Vitis vinifera VIT_13s0067g02060 Lipoyl-binding domain-containing protein

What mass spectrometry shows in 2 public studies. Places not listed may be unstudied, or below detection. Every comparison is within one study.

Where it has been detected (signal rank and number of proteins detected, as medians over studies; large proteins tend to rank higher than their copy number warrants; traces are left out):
* berry mesocarp	rank 840 of 1400 (1 study)
* leaf	rank 2000 of 2900 (1 study)

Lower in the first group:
* berry mesocarp of Niagara Rosada grapevine | veraison vs pre-veraison | 3.9× (n=3)
* berry mesocarp of Niagara Rosada grapevine | post-veraison vs pre-veraison | 4× (n=3)